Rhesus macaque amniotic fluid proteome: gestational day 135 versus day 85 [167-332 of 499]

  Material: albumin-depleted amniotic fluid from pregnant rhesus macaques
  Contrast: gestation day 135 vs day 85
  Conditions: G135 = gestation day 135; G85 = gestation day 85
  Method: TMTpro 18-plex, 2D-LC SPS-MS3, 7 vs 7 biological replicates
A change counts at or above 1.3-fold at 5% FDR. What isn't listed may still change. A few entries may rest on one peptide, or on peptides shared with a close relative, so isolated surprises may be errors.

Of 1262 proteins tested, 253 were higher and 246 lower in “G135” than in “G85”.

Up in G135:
Gene name,Description,Fold
CST5,Cystatin D,2.3-fold
JAM2,Junctional adhesion molecule 2,2.3-fold
TPM2,Tropomyosin 2,2.3-fold
F7HD93,SRCR domain-containing protein,2.3-fold
ITIH5,Inter-alpha-trypsin inhibitor heavy chain 5,2.2-fold
CTSH,Cathepsin H,2.2-fold
S100A9,Protein S100,2.2-fold
MXRA8,Matrix remodeling-associated protein 8,2.2-fold
PEBP4,Phosphatidylethanolamine binding protein 4,2.2-fold
HPX,Hemopexin,2.2-fold
INHBA,Inhibin beta A chain,2.1-fold
ADAMTS8,ADAM metallopeptidase with thrombospondin type 1 motif 8,2.1-fold
VCAM1,Vascular cell adhesion molecule 1,2.1-fold
PLIN3,Perilipin,2.1-fold
TGOLN2,Trans-golgi network protein 2,2.1-fold
CTSC,Dipeptidyl peptidase 1,2-fold
BASP1,Brain abundant membrane attached signal protein 1,2-fold
PEA15,Astrocytic phosphoprotein PEA-15,2-fold
STC2,Stanniocalcin 2,2-fold
HSPB1,Heat shock protein beta-1,2-fold
GLRX,Glutaredoxin,2-fold
SELENOM,Selenoprotein M,2-fold
CRISP3,Cysteine rich secretory protein 3,2-fold
CTSL,Cathepsin L,2-fold
GGCT,Gamma-glutamylcyclotransferase,2-fold
TFPI,Tissue factor pathway inhibitor,2-fold
SELENOF,Selenoprotein F,2-fold
TPD52,Tumor protein D52,2-fold
EIF5A,eIF-5a domain-containing protein,1.9-fold
FABP5,Fatty acid binding protein 5,1.9-fold
CHRD,Chordin,1.9-fold
LOC713189,EF-hand domain-containing protein,1.9-fold
CFD,Complement factor D,1.9-fold
TAGLN2,Transgelin,1.9-fold
CRNN,Cornulin,1.9-fold
SPARCL1,SPARC-like protein 1,1.9-fold
ECRG4,Augurin,1.9-fold
KLK8,Kallikrein related peptidase 8,1.9-fold
RNASE4,Ribonuclease A family member 4,1.9-fold
TPD52L2,TPD52 like 2,1.9-fold
TXN,Thioredoxin,1.9-fold
PTPRM,Protein-tyrosine-phosphatase,1.9-fold
HEXB,Beta-hexosaminidase,1.8-fold
IGFBP7,Insulin like growth factor binding protein 7,1.8-fold
RPLP2,60S acidic ribosomal protein P2,1.8-fold
PRDX5,Peroxiredoxin-5,1.8-fold
ARHGDIB,Rho GDP dissociation inhibitor beta,1.8-fold
CALD1,Caldesmon 1,1.8-fold
RBMX,Heterogeneous nuclear ribonucleoprotein G isoform 1,1.8-fold
DKK1,Dickkopf WNT signaling pathway inhibitor 1,1.8-fold
MARCKS,Myristoylated alanine rich protein kinase C substrate,1.8-fold
ASAH1,Ceramidase,1.8-fold
F7BJC5,Ig-like domain-containing protein,1.8-fold
HDGF,Heparin binding growth factor,1.8-fold
DSP,Desmoplakin,1.8-fold
TXNDC17,Thioredoxin domain-containing protein 17,1.8-fold
FGA,Fibrinogen alpha chain,1.8-fold
PI3,Peptidase inhibitor 3,1.8-fold
SCEL,Sciellin,1.8-fold
SCGB3A1,Secretoglobin family 3A member 1,1.8-fold
COL14A1,Collagen type XIV alpha 1 chain,1.7-fold
FABP3,Fatty acid binding protein 3,1.7-fold
GLB1,Beta-galactosidase,1.7-fold
MATN3,Matrilin 3,1.7-fold
GALNT5,Polypeptide N-acetylgalactosaminyltransferase,1.7-fold
DSG3,Desmoglein 3,1.7-fold
SERPINB7,Serpin family B member 7,1.7-fold
NPC2,NPC intracellular cholesterol transporter 2,1.7-fold
PROS1,Vitamin K-dependent protein S,1.7-fold
OLFM4,Olfactomedin 4,1.7-fold
CD55,CD55 molecule,1.7-fold
ERO1A,Endoplasmic reticulum oxidoreductase 1 alpha,1.7-fold
H1-5,"H1.5 linker histone, cluster member",1.7-fold
VMO1,Vitelline membrane outer layer 1 homolog,1.7-fold
LOC720791,Ribonuclease inhibitor,1.7-fold
PRKCSH,Glucosidase 2 subunit beta,1.7-fold
TIMP2,Metalloproteinase inhibitor 2,1.7-fold
PROC,Vitamin K-dependent protein C,1.7-fold
PRDX1,Peroxiredoxin-1,1.7-fold
NCCRP1,"NCCRP1, F-box associated domain containing",1.7-fold
PHPT1,14 kDa phosphohistidine phosphatase,1.7-fold
SFTPB,Surfactant protein B,1.7-fold
F7HB63,SRCR domain-containing protein,1.7-fold

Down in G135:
Gene,Name,Fold
ANGPTL2,Angiopoietin like 2,2.1-fold
LYVE1,Lymphatic vessel endothelial hyaluronan receptor 1,2.1-fold
LAMA3,Laminin subunit alpha 3,2.1-fold
ABI3BP,ABI family member 3 binding protein,2.1-fold
RCN3,Uncharacterized protein,2-fold
MXRA5,Uncharacterized protein,2-fold
HAPLN1,Hyaluronan and proteoglycan link protein 1,2-fold
SAA4,Serum amyloid A protein,2-fold
FGL2,Fibrinogen like 2,2-fold
SERPINA3,Serpin family A member 3,2-fold
PSMD11,"Proteasome 26S subunit, non-ATPase 11",2-fold
APOA1,Apolipoprotein A-I,2-fold
FBN1,Fibrillin-1,2-fold
FETUB,Fetuin B,2-fold
ENPP2,Ectonucleotide pyrophosphatase/phosphodiesterase 2,2-fold
VCAN,Versican,2-fold
DPP4,Dipeptidyl peptidase 4,1.9-fold
HSPG2,Heparan sulfate proteoglycan 2,1.9-fold
PODXL,Podocalyxin,1.9-fold
EFNB2,Ephrin B2,1.9-fold
VTN,Vitronectin,1.9-fold
ACE,Angiotensin-converting enzyme,1.9-fold
EXTL2,Exostosin like glycosyltransferase 2,1.9-fold
ADAMTS12,ADAM metallopeptidase with thrombospondin type 1 motif 12,1.9-fold
FLNC,Filamin C,1.9-fold
FBP1,Fructose-bisphosphatase,1.9-fold
XPNPEP2,X-prolyl aminopeptidase 2,1.9-fold
TNC,Tenascin C,1.9-fold
BOC,"BOC cell adhesion associated, onco regulated",1.9-fold
PEPD,Peptidase D,1.9-fold
HAVCR2,Hepatitis A virus cellular receptor 2,1.9-fold
IST1,IST1 homolog,1.9-fold
A0A5F7ZA98,Ig-like domain-containing protein,1.9-fold
CFH,Uncharacterized protein,1.8-fold
TGFBR3,Transforming growth factor beta receptor 3,1.8-fold
DPT,Dermatopontin,1.8-fold
TRHDE,Thyrotropin releasing hormone degrading enzyme,1.8-fold
COLEC12,Collectin-12,1.8-fold
ANPEP,Aminopeptidase,1.8-fold
ITGB1,Integrin beta,1.8-fold
A0A1D5Q0Q7,Argininosuccinate synthase,1.8-fold
ANGPTL1,Angiopoietin like 1,1.8-fold
EXT2,Exostosin glycosyltransferase 2,1.8-fold
FMOD,Fibromodulin,1.8-fold
PTK7,Protein tyrosine kinase 7 (inactive),1.8-fold
AFM,Afamin,1.8-fold
THY1,Thy-1 membrane glycoprotein,1.8-fold
CDH15,Cadherin 15,1.8-fold
VSIG4,V-set and immunoglobulin domain containing 4,1.8-fold
CHODL,Chondrolectin,1.8-fold
EPHA4,Receptor protein-tyrosine kinase,1.7-fold
F13A1,Coagulation factor XIII A chain,1.7-fold
SERPINA7,Serpin family A member 7,1.7-fold
AGRN,Agrin,1.7-fold
LOXL2,Lysyl oxidase homolog,1.7-fold
MANBA,Beta-mannosidase,1.7-fold
TF,Serotransferrin,1.7-fold
TSG101,Tumor susceptibility 101,1.7-fold
CLEC14A,C-type lectin domain containing 14A,1.7-fold
F7GMK5,Ig-like domain-containing protein,1.7-fold
CCDC80,Coiled-coil domain containing 80,1.7-fold
ENPP1,Ectonucleotide pyrophosphatase/phosphodiesterase 1,1.7-fold
MEGF8,Multiple EGF like domains 8,1.7-fold
HGFAC,HGF activator,1.7-fold
EXT1,Exostosin-1,1.7-fold
SERPINA6,Serpin family A member 6,1.7-fold
MMP2,72 kDa type IV collagenase,1.7-fold
F7HL06,Ig-like domain-containing protein,1.7-fold
CSPG4,Chondroitin sulfate proteoglycan 4,1.7-fold
IL36RN,Interleukin-1,1.6-fold
CDH1,Cadherin-1,1.6-fold
LAMC2,Laminin subunit gamma 2,1.6-fold
SLC44A4,Choline transporter-like protein,1.6-fold
PRND,Prion like protein doppel,1.6-fold
JAM3,Junctional adhesion molecule 3,1.6-fold
PCOLCE,Procollagen C-endopeptidase enhancer,1.6-fold
AEBP1,AE binding protein 1,1.6-fold
GC,Vitamin D-binding protein,1.6-fold
APOM,Apolipoprotein M,1.6-fold
EFEMP2,EGF containing fibulin extracellular matrix protein 2,1.6-fold
COL4A1,Collagen type IV alpha 1 chain,1.6-fold
CPQ,Carboxypeptidase Q,1.6-fold
LSAMP,Limbic system associated membrane protein,1.6-fold